Title: WD repeat domain phosphoinositide-interacting protein 2 (Wipi2) in Cricetulus griseus

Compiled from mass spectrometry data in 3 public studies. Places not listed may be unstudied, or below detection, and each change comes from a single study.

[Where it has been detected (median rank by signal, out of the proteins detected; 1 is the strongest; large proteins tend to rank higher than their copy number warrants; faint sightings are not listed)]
- CHO-K1 cells	no. 1200 of 4400 (3 studies, 1100 to 2400)
- CHO-K1GS cells	no. 2300 of 4700 (1 study)

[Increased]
- stationary phase (168 h) vs exponential growth phase (96 h) — non-antibody-producing CHO-K1GS cells grown in shake-flask culture — 1.6x (n=4)